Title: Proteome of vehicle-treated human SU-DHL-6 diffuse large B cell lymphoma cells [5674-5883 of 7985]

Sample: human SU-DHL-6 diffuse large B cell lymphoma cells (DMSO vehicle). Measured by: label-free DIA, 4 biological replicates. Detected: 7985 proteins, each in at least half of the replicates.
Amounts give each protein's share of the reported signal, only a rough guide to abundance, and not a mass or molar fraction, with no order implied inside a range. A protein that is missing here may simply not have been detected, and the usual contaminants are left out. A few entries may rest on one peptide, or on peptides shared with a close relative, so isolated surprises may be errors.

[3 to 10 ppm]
ABCB6; ABCC5; ABCD4; ABCG2; ABHD13; ABHD6; ACTMAP; ACTR6; ANKRD10; ANKRD11; ARL5B; ARL6IP6; ATAT1; ATG16L1; ATG2A; ATP23; B3GALT6; B3GLCT; B4GALT5; BACC1; BCAS3; BIRC5; BNIP2; CACUL1; CCDC138.
CCDC85B; CCNY; CDC6; CDKN3; CETN3; CLK1; CMTR2; CNOT6; CNTRL; CPD; CRCP; CRIPT; CSRP2; CTIF; CYTH1; D2HGDH; DDHD1; DEGS1; DENND4A; DSP; DUS1L; DVL3; EEF1AKMT1; EHBP1; ENG.
ERG; ESAM; ESPL1; FAM120C; FAM3A; FCSK; FERRY3; FGD4; FGFR1OP2; FOXO1; FOXO6; FOXRED2; GAB2; GJC1; GMEB2; GNPDA2; GOLGA4; GORASP1; GOSR2; GTF3C6; H1-6; H2BC18/H2BC9; HLA-DQA1; HOMER1; HOOK2.
HRAS; INTS15; IQCB1; IQGAP3; JARID2; JMJD7; KAT2A; KDM6A; KMT2B; LIX1L; LMBRD1; LMTK2; LNX1; LRRC1; LXN; LYPLAL1; MANBA; MAP2K6; MAPK13; MAPKAP1; MARF1; MEAK7; MFSD11; MGAT1; MIB1.
MOCS3; MRPL32; MSH2; MTF1; NAA16; NANP; NCOA2; NECTIN2; NEPRO; NFAT5; NFATC4; NMRAL1; NOTCH1; NR2C1; NUDT22; OAS1; OVCA2; OXSM; PAK4; PALM2AKAP2; PARD6A; PCDHB2; PHC1; PIAS1; PIBF1.
PIGW; PLEKHA3; PMAIP1; PNKP; POFUT2; POLE4; POLM; PPP2R3B; PRDM15; PRELID1; PRR3; PTDSS2; RFXAP; RNASET2; RNF170; SCRN2; SEC14L1; SECISBP2L; SEPTIN11; SH3PXD2B; SIGMAR1; SLC15A4; SLC38A7; SLC38A9; SNX16.
SOCS2; SPHK2; SREBF2; STIM1; STS; STX18; SUSD6; TADA1; TAF9; TANGO2; TAX1BP3; TBC1D7; TBC1D8; TMEM248; TMEM39B; TMEM68; TMEM87B; TMPPE; TRAPPC10; TREX1; TRIM8; TRIO; TRIP6; TRUB2; TSC22D2.
TSEN34; TTN; TTPAL; TWNK; TYSND1; UBE2B; UBN2; UBTD1; UBXN6; UFSP2; UNC119B; USP19; USP38; USP4; VAMP4; VPS26C; WDFY2; WRAP53; WWC3; YPEL5; ZBTB2; ZBTB7B; ZCCHC10; ZFAND1; ZFC3H1.
ZMIZ1; ZMYM4; ZNF362; ZNF646; ZNF655; ZNF687; ZNF740; ZNF865; ZNG1B; ZNRD2.